Schizosaccharomyces pombe Tubulin alpha-1 chain (nda2)

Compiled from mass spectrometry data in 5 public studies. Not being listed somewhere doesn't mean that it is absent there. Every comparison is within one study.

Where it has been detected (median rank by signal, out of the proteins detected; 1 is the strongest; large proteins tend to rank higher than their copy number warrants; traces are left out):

* cultured cells — no. 380 of 1800 (4 studies, 350 to 440)

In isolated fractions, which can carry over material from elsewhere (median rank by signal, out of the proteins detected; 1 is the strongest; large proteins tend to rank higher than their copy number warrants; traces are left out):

* cultured cells, culture medium — no. 670 of 2800 (1 study)

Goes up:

* culture medium of Schizosaccharomyces pombe cells grown in defined synthetic medium for 12 h | phosphate starvation for 12 h vs phosphate-replete medium | 3.8x (n=3)